## CPD Carboxypeptidase D in Chlorocebus sabaeus

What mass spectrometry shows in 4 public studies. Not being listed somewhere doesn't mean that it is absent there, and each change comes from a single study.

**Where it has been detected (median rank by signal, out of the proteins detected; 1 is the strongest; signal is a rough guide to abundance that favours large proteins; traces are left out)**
  Vero E6 cells  no. 2400 of 5100 (2 studies, 1900 to 2800)
  COS-7 cells  no. 3100 of 7900 (1 study)
  Vero E6 cells (Chlorocebus sabaeus with Severe acute respiratory syndrome coronavirus 2)  no. 2800 of 4400 (3 studies, 2600 to 3000)

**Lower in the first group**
  SARS-CoV-2 infection (24 h) vs mock — Vero E6 African green monkey kidney cells — 1.4× (n=3)